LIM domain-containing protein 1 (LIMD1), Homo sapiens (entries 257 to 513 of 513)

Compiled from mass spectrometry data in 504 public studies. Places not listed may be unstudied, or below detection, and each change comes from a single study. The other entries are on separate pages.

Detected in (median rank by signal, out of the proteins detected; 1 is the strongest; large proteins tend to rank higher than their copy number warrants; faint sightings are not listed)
iPSC-derived myoblasts  #3800 of 5700 (1 study)
NCI-H292 cells  #3900 of 6000 (1 study)
HaCaT cells (Homo sapiens with Human alphaherpesvirus 1)  #3800 of 5800 (1 study)
MCF-7 cells  #4400 of 7700 (8 studies, middle half 4100 to 4600)
HMC3 cells  #4600 of 8200 (1 study)
cardiac endothelial cells  #4600 of 8400 (1 study)
SH-SY5Y cells  #4800 of 8900 (6 studies, 3500 to 6500)
GSC456 glioblastoma stem cells  #4200 of 7000 (1 study)
HEK293 Flp-In cells  #4700 of 8400 (1 study)
NCI-H1975 cells  #4500 of 7900 (1 study)
OVCAR-8 cells  #4100 of 6600 (1 study)
BT-549 cells  #4300 of 7000 (3 studies, 2300 to 4700)
jejunal enteroids  #4200 of 6700 (1 study)
HEL92.1.7 cells  #3900 of 5800 (1 study)
liver endothelial cells  #4700 of 8400 (1 study)
MOLM-13 cells  #4500 of 7600 (2 studies, 3400 to 5500)
brain endothelial cells  #4700 of 8500 (1 study)
blood outgrowth endothelial cells  #4700 of 8300 (1 study)
T-REx-293 cells  #4900 of 8900 (1 study)
bone marrow mesenchymal stromal cells  #3900 of 5800 (1 study)
DU145 cells  #4000 of 6000 (1 study)
cholangiocytes  #4500 of 7500 (1 study)
H1299 cells  #4500 of 7500 (2 studies, 3900 to 5100)
cerebral organoids  #4600 of 7700 (2 studies, 4100 to 5000)
head and neck squamous cell carcinoma tumor  #5000 of 9200 (1 study)
MIA PaCa-2 cells  #4100 of 6100 (5 studies, 2900 to 5700)
pancreatic cancer cells  #4400 of 7000 (2 studies, 4200 to 4600)
glioblastoma cells  #4900 of 8700 (2 studies, 4200 to 5600)
SK-N-BE(2) cells  #4600 of 7600 (1 study)
pancreatic neuroendocrine neoplasm  #4400 of 7000 (1 study)
ovarian tumor  #4500 of 7300 (3 studies, 4100 to 5200)
SK-MEL-147 cells  #4700 of 8000 (1 study)
MelJuSo cells  #4300 of 6700 (1 study)
myocardium  #4100 of 6000 (1 study)
UT-7 cells  #4100 of 5900 (1 study)
HFFF2 cells (Homo sapiens with Human betaherpesvirus 5)  #4400 of 6800 (1 study)
organotypic epidermis  #4400 of 6700 (1 study)
HT-29 cells  #5100 of 9100 (3 studies, 5100 to 5700)
urothelial cells (Homo sapiens with BK polyomavirus)  #4700 of 7500 (1 study)
PSN1 cells  #5100 of 8900 (1 study)
renal proximal tubular epithelial cells  #4700 of 7500 (1 study)
LPS141 cells  #4400 of 6600 (1 study)
urothelial cells  #4700 of 7500 (1 study)
dermal fibroblasts  #4600 of 7100 (2 studies, 3700 to 5500)
iPSC-derived cardiomyocytes  #5100 of 8800 (2 studies, 4400 to 5900)
Calu-3 cells (Homo sapiens with Severe acute respiratory syndrome coronavirus 2)  #4700 of 7500 (2 studies, 4400 to 5100)
renal proximal tubular epithelial cells (Homo sapiens with BK polyomavirus)  #4800 of 7500 (1 study)
iPSC-derived neural cells  #5000 of 8300 (1 study)
HepG2 cells  #4800 of 7600 (6 studies, 660 to 6000)
T47D cells  #4600 of 6900 (1 study)
cardiac organoids  #4500 of 6600 (1 study)
prostate cancer cells  #5500 of 9600 (1 study)
SK-MEL-2 cells  #5100 of 8000 (1 study)
fibroblasts (Homo sapiens with human cytomegalovirus)  #4600 of 6600 (1 study)
mammary xenograft tumor (Homo sapiens with Mus musculus)  #5200 of 8300 (1 study)
hESC-derived organoids  #4800 of 7200 (1 study)
T-ALL cells  #5100 of 7500 (1 study)
MCF10A cells  #5100 of 7400 (3 studies, 4600 to 5100)
valve interstitial cells  #5200 of 7600 (1 study)
A431 cells  #5400 of 8000 (2 studies)
SW1463 cells  #5600 of 8600 (1 study)
LS1034 cells  #5400 of 7900 (1 study)
Merkel cell carcinoma xenograft tumor (Homo sapiens with Mus musculus)  #7400 of 11000 (1 study)

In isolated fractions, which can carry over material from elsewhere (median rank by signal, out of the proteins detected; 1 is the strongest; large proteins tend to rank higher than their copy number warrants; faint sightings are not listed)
fibroblasts, cytosol  #1300 of 6100 (1 study)
fibroblasts, cytosol (Homo sapiens with Murine respirovirus)  #1300 of 5900 (1 study)

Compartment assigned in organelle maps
cytosol  U2OS cells, A549 cells
plasma membrane  HFFF2 cells, THP-1 cells

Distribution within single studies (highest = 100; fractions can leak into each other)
haematopoietic and lymphoid cancer cell lines 100, urinary tract cancer cells 64, prostate cancer cell lines 64, large intestine cancer cell lines 55, down to autonomic ganglia cancer cell lines 27
SK-BR-3 cells 100, BT-549 cells 83, HCC1954 cells 66, HCC1187 cells 62, down to MCF7 cells 46
OCI-AML5 cells 100, SD-1 cells 86, RS4;11 cells 86, KG-1 cells 83, down to UT-7 cells 32
RPMI-7951 cells 100, SK-MEL-1 cells 84, G-361 cells 36, SK-MEL-3 cells 35, down to SH-4 cells 6
TMD5 cells 100, SUP-B15 cells 75, NALM-16 cells 44, Kasumi-10 cells 43, down to MN-60 cells 16
HLE cells 100, HLF cells 59, PLC/PRF/5 cells 56, HuH-1 cells 48, down to HepG2 cells 20
BLM cells 100, NCI-H2030 cells 57, NCI-H1975 cells 55, LPS141 cells 52, down to MCF7 cells 25
PANC-1 cells 100, HPAC cells 82, MIA PaCa-2 cells 38, Panc 10.05 cells 32, down to SW1990 cells 16
GAMG cells 100, HEK293 cells 43, A549 cells 35, LNCaP cells 21, down to HepG2 cells 1
HLE cells 100, HLF cells 59, PLC/PRF/5 cells 55, HuH-1 cells 48, down to HepG2 cells 20

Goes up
human 22Rv1 prostate cancer cells vs human RWPE-1 benign prostate epithelial cells | 22Rv1 prostate cancer cells vs benign RWPE-1 cells, both in MEM | 1.7x (n=3)
human A1847 ovarian cancer cells | thalidomide-degrader-resistant vs parental | quantified only in Thal-resistant (n=4)
BRAF-inhibitor-resistant human A375R melanoma cells selected with PLX4032 vs human A375 melanoma cells | BRAF-inhibitor-resistant A375R vs parental A375, both DMSO-treated | 1.6x (n=4)
human A549-ACE2 cells | SARS-CoV-2 infection (24 h) vs uninfected | 1.4x (n=2)
human A673 Ewing sarcoma cells with doxycycline-inducible EWSR1-FLI1 shRNA | doxycycline-induced EWSR1-FLI1 knockdown vs untreated | 1.9x (n=3)
human Calu-3 cells | SARS-CoV-2 infection (24 h) vs mock | 1.3x (n=3)
human GSC456 glioblastoma stem cells | YRDC knockdown vs control knockdown, both in high threonine medium | 1.5x (n=4)
H9 human embryonic stem cells differentiating into induced neurons by NGN2 induction | day 2 vs day 0 of neuronal differentiation | 1.3x (n=2)
human induced pluripotent stem cells differentiated into keratinocytes in culture | passage 0 vs day 17 of differentiation | 1.5x (n=5)
liver tissue from patients with hepatocellular carcinoma | hepatocellular carcinoma tumor vs adjacent non-tumor tissue | 1.5x (n=124)
human MDA-MB-231 breast cancer cells vs human MCF-10A breast epithelial cells | MDA-MB-231 triple-negative breast cancer cells vs non-tumorigenic MCF-10A cells | 1.5x (n=9)
primary human myotubes differentiated in culture from skeletal muscle myoblasts in serum-free medium | IGF1 supplementation vs none, day 3 of differentiation | 2.7x (n=4)
human PC3 prostate cancer cells vs human RWPE-1 benign prostate epithelial cells | PC3 prostate cancer cells vs benign RWPE-1 cells, both in MEM | 2.5x (n=3)
human SK-HEP-1 hepatocellular carcinoma cells | 3D culture vs 2D culture | 1.6x (n=4)
chromatin fraction of human U2OS cells | H2O2 (5 min) vs untreated | 2.5x (n=4)
chromatin fraction of human U2OS cells | H2O2 (20 min) vs untreated | 2x (n=4)

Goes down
human 22Rv1 prostate cancer cells | PeS-9 (4 µM, 4 h) vs DMSO vehicle | 1.8x (n=3)
human 22Rv1 prostate cancer cells | PeS-9 (4 µM, 48 h) vs DMSO vehicle | 2.2x (n=3)
BRAF-inhibitor-resistant human A375R melanoma cells selected with PLX4032 | CR-1-31-B (10 nM, 36 h) vs DMSO | 1.6x (n=4)
adrenal gland tissue from children | adrenocortical tumour vs normal adrenal tissue | 1.6x (n=32)
primary B cells isolated from human peripheral blood and cultured | EBV infection (2 days) vs uninfected | 1.5x (n=3)
primary B cells isolated from human peripheral blood and cultured | EBV infection (4 days) vs uninfected | 1.7x (n=3)
primary B cells isolated from human peripheral blood and cultured | EBV infection (7 days) vs uninfected | 1.3x (n=3)
10-week cortical organoids differentiated from human induced pluripotent stem cells vs human induced pluripotent stem cells (UCLiOO017-A-1 line) | cortical organoids (IDMA medium) vs undifferentiated iPSCs | quantified only in iPSC (n=3)
human HL-60 acute myeloid leukemia cells | venetoclax-azacitidine resistant subline vs parental | 1.6x (n=4)
human HMC3 microglial cells | narciclasine (24 h) vs DMSO | 1.7x (n=3)
human HMC3 microglial cells | Torin2 (24 h) vs DMSO | 1.6x (n=3)
human hiPSC-derived Ngn2-induced neurons vs human hiPSCs | Ngn2-induced neurons (18 days) vs hiPSCs | 2.7x (n=2)
H9 human embryonic stem cells differentiating into induced neurons by NGN2 induction | day 6 vs day 0 of neuronal differentiation | 1.7x (n=2)
H9 human embryonic stem cells differentiating into induced neurons by NGN2 induction | day 8 vs day 0 of neuronal differentiation | 1.8x (n=2)
H9 human embryonic stem cells differentiating into induced neurons by NGN2 induction | day 10 vs day 0 of neuronal differentiation | 2x (n=2)
H9 human embryonic stem cells differentiating into induced neurons by NGN2 induction | day 12 vs day 0 of neuronal differentiation | 2.4x (n=2)
human iPSC-derived cells carrying doxycycline-inducible NGN2, cultured feeder-free | day 7 of neuronal induction vs undifferentiated iPSCs | 4.2x (n=3)
human iPSC-derived cells carrying doxycycline-inducible NGN2, cultured feeder-free | day 14 of neuronal induction vs undifferentiated iPSCs | 3.7x (n=3)
human KOLF2.1J iPSCs differentiated into neurons in culture | day 7 of neuronal differentiation vs undifferentiated iPSCs | 4.4x (n=5)
human KOLF2.1J iPSCs differentiated into neurons in culture | day 10 of neuronal differentiation vs undifferentiated iPSCs | 3.9x (n=5)
human KOLF2.1J iPSCs differentiated into neurons in culture | day 14 of neuronal differentiation vs undifferentiated iPSCs | 3.2x (n=5)
human KOLF2.1J iPSCs differentiated into neurons in culture | day 21 of neuronal differentiation vs undifferentiated iPSCs | 3.2x (n=5)
human KOLF2.1J iPSCs differentiated into neurons in culture | day 28 of neuronal differentiation vs undifferentiated iPSCs | 3.2x (n=5)
human NGN3-inducible iPSC-derived neurons (NGN3m line) differentiated in culture | day 5 vs day 0 of doxycycline-induced NGN3 differentiation | quantified only in Day 0 (n=3)
human NGN3-inducible iPSC-derived neurons (NGN3m line) differentiated in culture | day 5 vs day 3 of doxycycline-induced NGN3 differentiation | quantified only in Day 3 (n=3)
human Ff-I01 iPSCs differentiated into hepatocyte-like cells in 2D culture | day 7 of differentiation vs day 0 iPSCs | 2x (n=3)
human Ff-I01 iPSCs differentiated into hepatocyte-like cells in 2D culture | day 9 of differentiation vs day 0 iPSCs | 1.7x (n=3)
human Ff-I01 iPSCs differentiated into hepatocyte-like cells in 2D culture | day 11 of differentiation vs day 0 iPSCs | 1.9x (n=3)
human Ff-I01 iPSCs differentiated into hepatocyte-like cells in 2D culture | day 13 of differentiation vs day 0 iPSCs | 1.9x (n=3)
human jejunal enteroids derived from adult stem cells | apical-out suspension culture vs Matrigel culture, both in differentiation medium for 6 days | 1.8x (n=4)
human JeKo-1 mantle cell lymphoma cells with CRISPR activation | CTL019 CAR-T cells (3 days) vs no CAR-T cells, non-targeting control | 1.6x (n=3)
human K029A melanoma cells | chronic BRAF-inhibitor resistant vs parental, both DMSO-treated | 3.7x (n=3)
human K562 chronic myeloid leukemia cells and their imatinib-resistant derivative ImR | imatinib-resistant ImR vs parental K562, both drug-free | 1.7x (n=4)
lung tissue of non-small cell lung cancer patients | lung tumor vs normal tumor-adjacent tissue | 2.3x (n=25)
human MCF7 breast cancer cells | long-term estrogen-deprived (LTED) vs parental, both serum-starved and unstimulated | 1.5x (n=3)
human MCF7 breast cancer cells | long-term estrogen-deprived (LTED) cells in their own estrogen-free medium vs parental cells in normal medium | 1.5x (n=3)
human MCF7 breast cancer cells | long-term estrogen deprivation vs parental regular medium | 1.8x (n=3)
human MDA-MB-231 breast cancer cells | actinomycin D (18 h) vs untreated | 1.6x (n=5)
human MOLM-14 acute myeloid leukemia cells | 100 nM crenolanib vs DMSO control | 1.6x (n=3)
human PANC-1 pancreatic cancer cells | PRLX-93936 (500 nM, 10 h) vs DMSO | 1.6x (n=3)
pancreatic cells differentiated in vitro from human embryonic stem cell line HUES8 | day 59 duct-like organoids vs day 13 pancreatic progenitors | 1.4x (n=3)
human PaTu-8988T pancreatic cancer cells | 5 uM brequinar (24 h) vs DMSO | 1.4x (n=3)
human SH-SY5Y neuroblastoma cells | differentiation for 10 days vs undifferentiated, wild type | 1.7x (n=3)
full-thickness skin biopsies from leg wounds of healthy older adults | 7 days after wounding vs 1 day after wounding | 1.3x (n=14)
patient-derived SU-DIPGXIII diffuse midline glioma cells | FB23-2 (8 µM, 24 h) vs DMSO | quantified only in DMSO control (n=3)
human THP-1 cells | Semliki Forest virus infection vs mock | 3.7x (n=4)
human U1 promonocytic cells latently infected with HIV-1 | DON plus prostratin vs untreated | 1.4x (n=3)
human U251 glioblastoma cells under continuous temozolomide treatment | temozolomide for 6 days vs untreated | 1.6x (n=5)
human U-2 OS osteosarcoma cells | CPSF6 knockdown vs non-silencing control, both at 37 °C | 1.6x (n=4)

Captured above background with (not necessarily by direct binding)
streptavidin pull-downs from human 16HBE bronchial epithelial cells | CAR-BirA BioID vs control construct | 12x (n=4)
streptavidin pull-downs of biotinylated proteins from human cells with doxycycline-inducible TurboID fusions | RAF1 catalytic domain-TurboID vs GFP-TurboID, both serum starved for 20 h | 2.2x (n=3)
streptavidin pull-downs from human cells expressing miniTurbo-OPTN-GFP | biotin labeling vs no biotin, both after bafilomycin A1 pretreatment | 3.9x (n=4)
BioID proximity-labeling pull-downs from human Flp-In T-REx 293 cells | BirA-ADAR1 p150 vs BirA-GFP, untreated | quantified only in p150 untreated (n=3)
BioID proximity-labeling pull-downs from human Flp-In T-REx 293 cells | BirA-ADAR1 p150 vs BirA-GFP, both interferon alpha 2a treated | quantified only in p150 IFN (n=3)
BioID proximity-labeling pull-downs from human Flp-In T-REx 293 cells | BirA-ADAR1 p150 vs BirA-GFP, both poly(I:C) treated | 2.1x (n=3)
BioID proximity-labeling pull-downs from human Flp-In T-REx 293 cells | BirA-ADAR1 p150 EAA mutant vs BirA-GFP, both interferon alpha 2a treated | quantified only in p150 EAA IFN (n=3)
streptavidin pull-downs from human HCT116 cells expressing TurboID-MCL1 vs streptavidin pull-downs from human HCT116 cells expressing TurboID-GFP | TurboID-MCL1 pull-down vs TurboID-GFP alone | quantified only in MCL1 bait (n=3)
streptavidin pull-downs of biotinylated proteins from human T-REx Flp-In HEK293 cells expressing Flag-miniTurbo | miniTurbo-NEDD4-1 proximity labeling vs miniTurbo alone | 5.4x (n=2)
anti-HA immunoprecipitates from human HEK293 cells stably expressing GFP or HA-tagged mouse iRhom2 | wild-type iRhom2-3xHA pull-down vs GFP control | 2.4x (n=3)
streptavidin pull-downs of biotinylated proteins from human HEK293 cells | APEX2-CFTR WT pull-down vs non-transfected cells | quantified only in APEX2-CFTR WT (n=3)
streptavidin pull-downs of biotinylated proteins from human HEK293 DPP9 knockout Flp-In T-REx cells | HA-miniTurboID-DPP9 pull-down vs DPP9 knockout cells without bait | quantified only in mTB-DPP9 bait (n=3)
streptavidin pull-downs of biotinylated proteins from human HEK293 DPP9 knockout Flp-In T-REx cells | HA-miniTurboID-DPP9 S730A pull-down vs cells without bait, both with thapsigargin | 11x (n=2)
streptavidin pull-downs from human HEK293T (Flp-In T-REx 293) cells with tetracycline-induced expression of the biotin ligase BirA*, grown with biotin | PSMC2-BirA* pull-down vs BirA* alone | 4.5x (n=4)
streptavidin pull-downs of biotinylated proteins from human HEK293T cells | APEX2-HspB2 with equimolar HspB3 vs APEX2-NLS control | 3.8x (n=2)
streptavidin pull-downs of biotinylated proteins from human HEK293T cells expressing miniTurbo fusions | ZNF746 miniTurbo pull-down (DMSO) vs NLS-miniTurbo control | quantified only in ZNF746 DMSO (n=3)
streptavidin pull-downs of biotinylated proteins from human HEK-293T cells transduced with lentiviral constructs | TurboID::SQSTM1 pull-down vs TurboID alone | 7.1x (n=4)
BioID2 streptavidin pull-downs from human HEK293T cells | BioID2-LRRK2 pull-down vs BioID2 tag alone | 11x (n=9)
streptavidin pull-downs of biotinylated proteins from human HMC-1.2 mast cell leukemia cells expressing IRE1α-TurboID vs streptavidin pull-downs of biotinylated proteins from human HMC-1.2 mast cell leukemia cells expressing V5-TurboID | IRE1α-TurboID vs V5-TurboID control, both with DMSO | 2.6x (n=3)
streptavidin pull-downs of biotinylated proteins from human HMC-1.2 mast cell leukemia cells expressing IRE1β-TurboID vs streptavidin pull-downs of biotinylated proteins from human HMC-1.2 mast cell leukemia cells expressing V5-TurboID | IRE1β-TurboID vs V5-TurboID control, both with DMSO | 2.3x (n=3)
streptavidin pull-downs of biotinylated proteins from human Jurkat T cells | Kv1.3-TurboID fusion pull-down vs non-TurboID control pull-down | quantified only in Kv1.3-TurboID (n=3)
streptavidin BioID pull-downs from human LX-2 hepatic stellate cells | BirA-YAP pull-down vs BirA empty | 9.7x (n=3)
streptavidin BioID pull-downs from human LX-2 hepatic stellate cells | BirA-TAZ pull-down vs BirA empty | 16x (n=3)
FLAG-GFP tandem affinity purifications from human MCF10A cells | FLAG-GFP PPP2R1A pull-down vs FLAG-GFP alone | quantified only in MCF10A PPP2R1A (n=3)
FLAG-GFP tandem affinity purifications from human MDA-MB-231 cells | FLAG-GFP PPP2R1A pull-down vs FLAG-GFP alone | quantified only in MDA PPP2R1A (n=3)
streptavidin pull-downs from human NB4 promyelocytic leukemia cells differentiated with ATRA for 7 days | BirA-KINDLIN3 vs wild type, both with biotin | quantified only in BirA-KINDLIN3 + biotin (n=3)

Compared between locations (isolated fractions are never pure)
Homo sapiens CD4+ T cells | nucleus vs cytosol, resting cells | 2.6x lower (n=3)
Homo sapiens CD4+ T cells | membrane/organelle fraction vs cytosol, resting cells | 1.8x lower (n=3)
laser-capture microdissected formalin-fixed lung tissue from humans | fibroblastic foci vs IPF alveoli | 7.3x higher (n=12)
Homo sapiens | immortalized HCMEC/D3 cells vs primary HBMVEC | 1.7x higher (n=3)
Homo sapiens | HepG2 cells vs PH5CH hepatocytes | 1.9x lower (n=3)
Homo sapiens | HLE cells vs PH5CH hepatocytes | 2.2x higher (n=3)
extracellular vesicles from conditioned medium of human Jurkat cells | 100,000 g pellet vs 10,000 g pellet | 2.4x higher (n=3)
Homo sapiens | liver sinusoidal endothelial cells vs hepatocytes | 4x lower (n=3)

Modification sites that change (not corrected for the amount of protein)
S211 phosphorylation (Q9UGP4): human BT-474 cells | 10% serum (10 min) vs untreated | 46x higher (n=4)
S211 phosphorylation (Q9UGP4): human cardiac myocytes (HCM) in culture | 10% serum (10 min) vs untreated | 3.2x higher (n=4)
S211 phosphorylation (Q9UGP4): human DLD-1 cells | 10% serum (10 min) vs untreated | 21x higher (n=4)
S233 phosphorylation (Q9UGP4): human OVCAR5 ovarian cancer cells | cisplatin for 24 h vs untreated, V5 control cells | 2.6x lower (n=4)
S233 phosphorylation (Q9UGP4): human retinal pigment epithelial cells | USP7 inhibitor (2 h) vs untreated | 1.5x higher (n=3)
S233 phosphorylation (Q9UGP4): human retinal pigment epithelial cells | USP7 inhibitor (4 h) vs untreated | 1.7x higher (n=2)
S233 phosphorylation (Q9UGP4): human retinal pigment epithelial cells | okadaic acid vs untreated | 2x higher (n=3)
S240 phosphorylation (Q9UGP4): human cardiac myocytes (HCM) in culture | 10% serum (10 min) vs untreated | 2x higher (n=4)
S240 phosphorylation (Q9UGP4): human ML-1 cells | 10% serum (10 min) vs untreated | 2.8x higher (n=4)
S243 phosphorylation (Q9UGP4): human retinal pigment epithelial cells | okadaic acid vs untreated | 2.3x higher (n=3)
S268 phosphorylation (Q9UGP4): human RPE-1 retinal pigment epithelial cells | kinase-dead DYRK1A(K188R)-SFB vs wild-type DYRK1A-SFB overexpression | 1.9x higher (n=4)
S272 phosphorylation (Q9UGP4): human OVCAR5 ovarian cancer cells | cisplatin for 24 h vs untreated, V5-CT45 cells | 2.5x higher (n=4)
S272 phosphorylation (Q9UGP4): human RPE-1 retinal pigment epithelial cells | kinase-dead DYRK1A(K188R)-SFB vs wild-type DYRK1A-SFB overexpression | 2.6x lower (n=4)
S272 phosphorylation (Q9UGP4): human skin-derived mast cells cultured from skin | SCF (8 min) vs untreated | 3.4x lower (n=3)
S272 phosphorylation (Q9UGP4): human skin-derived mast cells cultured from skin | SCF (30 min) vs untreated | 2.2x lower (n=3)
S272 phosphorylation (Q9UGP4): human skin-derived mast cells cultured from foreskin tissue | SCF (8 min) vs untreated | 3.4x lower (n=3)
S272 phosphorylation (Q9UGP4): human skin-derived mast cells cultured from foreskin tissue | SCF (30 min) vs untreated | 2.2x lower (n=3)
S272 and/or S277 phosphorylation (Q9UGP4): human BT-474 cells | 10% serum (10 min) vs untreated | 1.6x higher (n=4)
S272 and/or S277 phosphorylation (Q9UGP4): human DLD-1 cells | 10% serum (10 min) vs untreated | 2.4x higher (n=4)
S272 and/or S277 phosphorylation (Q9UGP4): human HaCaT cells | 10% serum (10 min) vs untreated | 2.4x lower (n=4)
S277 phosphorylation (Q9UGP4): human A549-ACE2 cells | SARS-CoV-2 infection (24 h) vs mock | 2.3x higher (n=3)
S277 phosphorylation (Q9UGP4): human HCT116 cells | Salmonella infection (30 min) vs uninfected | 2.8x higher (n=3)
S277 phosphorylation (Q9UGP4): human HCT116 cells | Salmonella infection for 2 h vs 30 min | 1.9x lower (n=3)
S277 phosphorylation (Q9UGP4): human MM.1S multiple myeloma cells | z-VAD-FMK added to carfilzomib vs carfilzomib alone | 1.8x higher (n=3)
S277 phosphorylation (Q9UGP4): human OVCAR5 ovarian cancer cells | cisplatin for 24 h vs untreated, V5 control cells | 2.4x higher (n=4)
S277 phosphorylation (Q9UGP4): human RPE1 epithelial cells | DYRK1B-SFB overexpression (doxycycline, 36 h) vs DYRK1B control line | 6.1x higher (n=2)
S277 phosphorylation (Q9UGP4): human RPE-1 retinal pigment epithelial cells | kinase-dead DYRK1A(K188R)-SFB vs wild-type DYRK1A-SFB overexpression | 2.2x lower (n=4)
S277 phosphorylation (Q9UGP4): human skin-derived mast cells cultured from skin | SCF (8 min) vs untreated | 3.4x higher (n=3)
S277 phosphorylation (Q9UGP4): human skin-derived mast cells cultured from skin | SCF (30 min) vs untreated | 7.2x higher (n=3)
S277 phosphorylation (Q9UGP4): human skin-derived mast cells cultured from foreskin tissue | SCF (8 min) vs untreated | 3.4x higher (n=3)
S277 phosphorylation (Q9UGP4): human skin-derived mast cells cultured from foreskin tissue | SCF (30 min) vs untreated | 7.2x higher (n=3)
S277 phosphorylation (Q9UGP4): human WM239a melanoma cells stably expressing BRAF V600E | trametinib (1 µM, 2 h) vs DMSO | 2.8x lower (n=4)
S296 phosphorylation (Q9UGP4): human DLD-1 cells | 10% serum (10 min) vs untreated | 38x higher (n=4)
S296 phosphorylation (Q9UGP4): human HepG2 cells | 10% serum (10 min) vs untreated | 11x higher (n=4)
S314 phosphorylation (Q9UGP4): washed blood platelets from healthy adult volunteers | CRP-XL (10 µg/ml, 5 min) vs resting | 7.8x higher (n=5)
S316 phosphorylation (Q9UGP4): human A549 cells | HBSS starvation (1 h) vs fed DMEM | 2.2x higher (n=6)
S316 phosphorylation (Q9UGP4): washed blood platelets from healthy adult volunteers | CRP-XL (10 µg/ml, 5 min) vs resting | 2.2x higher (n=5)
S316 phosphorylation (Q9UGP4): human BT-474 cells | 10% serum (10 min) vs untreated | 1.5x lower (n=4)
S316 phosphorylation (Q9UGP4): human cardiac myocytes (HCM) in culture | 10% serum (10 min) vs untreated | 1.5x higher (n=4)
S316 phosphorylation (Q9UGP4): human HCT116 cells | Salmonella infection (30 min) vs uninfected | 3x higher (n=3)
S316 phosphorylation (Q9UGP4): human HCT116 cells | Salmonella infection (2 h) vs uninfected | 2x higher (n=3)
S316 phosphorylation (Q9UGP4): human HCT116 cells | Salmonella infection for 2 h vs 30 min | 1.5x lower (n=3)
S316 phosphorylation (Q9UGP4): human foreskin fibroblast HFF-1 cells | monkeypox virus infection (12 h) vs mock | 1.6x higher (n=5)
S316 phosphorylation (Q9UGP4): human MIA PaCa-2 cells | 10% serum (10 min) vs untreated | 1.6x higher (n=4)
S316 phosphorylation (Q9UGP4): human ML-1 cells | 10% serum (10 min) vs untreated | 1.9x higher (n=4)
S316 phosphorylation (Q9UGP4): human OVCAR5 ovarian cancer cells | cisplatin for 24 h vs untreated, V5-CT45 cells | 2.1x lower (n=4)
S316 phosphorylation (Q9UGP4): differentiated human SGBS adipocytes at day 12 | 2 µM rosiglitazone vs solvent control | 1.9x higher (n=4)
S316 phosphorylation (Q9UGP4): human skin-derived mast cells cultured from skin | SCF (8 min) vs untreated | 2.6x higher (n=3)
S316 phosphorylation (Q9UGP4): human skin-derived mast cells cultured from skin | SCF (30 min) vs untreated | 2.5x higher (n=3)
S316 phosphorylation (Q9UGP4): human skin-derived mast cells cultured from foreskin tissue | SCF (8 min) vs untreated | 2.6x higher (n=3)
S316 phosphorylation (Q9UGP4): human skin-derived mast cells cultured from foreskin tissue | SCF (30 min) vs untreated | 2.5x higher (n=3)
S316 phosphorylation (Q9UGP4): human T24 bladder cancer cells | hypoxia and glucose deprivation vs normoxia and glucose-replete | 2.6x higher (n=3)
S348 phosphorylation (Q9UGP4): human cardiac myocytes (HCM) in culture | 10% serum (10 min) vs untreated | 2.2x higher (n=4)
S360 phosphorylation (Q9UGP4): human ML-1 cells | 10% serum (10 min) vs untreated | 10x higher (n=4)
S384 phosphorylation (Q9UGP4): human cardiac myocytes (HCM) in culture | 10% serum (10 min) vs untreated | 1.7x lower (n=4)
S384 phosphorylation (Q9UGP4): human OVCAR5 ovarian cancer cells | cisplatin for 24 h vs untreated, V5 control cells | 1.7x lower (n=4)
S384 phosphorylation (Q9UGP4): human OVCAR5 ovarian cancer cells | cisplatin for 24 h vs untreated, V5-CT45 cells | 2.3x lower (n=4)
S384 phosphorylation (Q9UGP4): human skin-derived mast cells cultured from skin | SCF (8 min) vs untreated | 4.5x higher (n=3)
S384 phosphorylation (Q9UGP4): human skin-derived mast cells cultured from skin | SCF (30 min) vs untreated | 5.2x higher (n=3)
S384 phosphorylation (Q9UGP4): human skin-derived mast cells cultured from foreskin tissue | SCF (8 min) vs untreated | 4.5x higher (n=3)
S384 phosphorylation (Q9UGP4): human skin-derived mast cells cultured from foreskin tissue | SCF (30 min) vs untreated | 5.2x higher (n=3)
S413 phosphorylation (Q9UGP4): washed blood platelets from healthy adult volunteers | CRP-XL (10 µg/ml, 5 min) vs resting | 2.6x higher (n=5)
S421 phosphorylation (Q9UGP4): washed blood platelets from healthy adult volunteers | CRP-XL (10 µg/ml, 5 min) vs resting | 1.4x higher (n=5)
S421 phosphorylation (Q9UGP4): human cardiac myocytes (HCM) in culture | 10% serum (10 min) vs untreated | 1.9x lower (n=4)
S421 phosphorylation (Q9UGP4): human DLD-1 cells | 10% serum (10 min) vs untreated | 2.5x lower (n=4)
S421 phosphorylation (Q9UGP4): human HaCaT cells | 10% serum (10 min) vs untreated | 2.5x lower (n=4)
S421 phosphorylation (Q9UGP4): human ML-1 cells | 10% serum (10 min) vs untreated | 2.3x lower (n=4)
S423 phosphorylation (Q9UGP4): washed blood platelets from healthy adult volunteers | CRP-XL (10 µg/ml, 5 min) vs resting | 3.5x higher (n=5)
S423 phosphorylation (Q9UGP4): human retinal pigment epithelial cells | USP7 inhibitor (4 h) vs untreated | 1.5x higher (n=2)
S424 phosphorylation (Q9UGP4): human BT-474 cells | 10% serum (10 min) vs untreated | 2.1x higher (n=4)
S424 phosphorylation (Q9UGP4): human cardiac myocytes (HCM) in culture | 10% serum (10 min) vs untreated | 1.6x higher (n=4)
S424 phosphorylation (Q9UGP4): human DLD-1 cells | 10% serum (10 min) vs untreated | 2.4x higher (n=4)
S424 phosphorylation (Q9UGP4): human NCI-H358 lung cancer cells | MRTX1257 (24 h) vs DMSO | 1.4x lower (n=4)
S424 phosphorylation (Q9UGP4): human HaCaT cells | 10% serum (10 min) vs untreated | 4x higher (n=4)
S424 phosphorylation (Q9UGP4): human HepG2 cells | 10% serum (10 min) vs untreated | 1.6x higher (n=4)
S424 phosphorylation (Q9UGP4): human WM239a melanoma cells stably expressing BRAF V600E | trametinib (1 µM, 2 h) vs DMSO | 4.2x lower (n=4)
T69 phosphorylation (Q9UGP4): human cardiac myocytes (HCM) in culture | 10% serum (10 min) vs untreated | 1.7x higher (n=4)
T69 phosphorylation (Q9UGP4): human HaCaT cells | 10% serum (10 min) vs untreated | 5.9x higher (n=4)
T69 phosphorylation (Q9UGP4): human ML-1 cells | 10% serum (10 min) vs untreated | 2x higher (n=4)
Y21 phosphotyrosine (Q9UGP4): human TMD8 lymphoma cells expressing BTK | BTK L528W vs wild-type BTK, both DMSO-treated | 2.7x higher (n=2)
Y21 phosphotyrosine (Q9UGP4): human TMD8 lymphoma cells expressing BTK | pirtobrutinib vs DMSO in BTK L528W cells | 1.8x lower (n=3)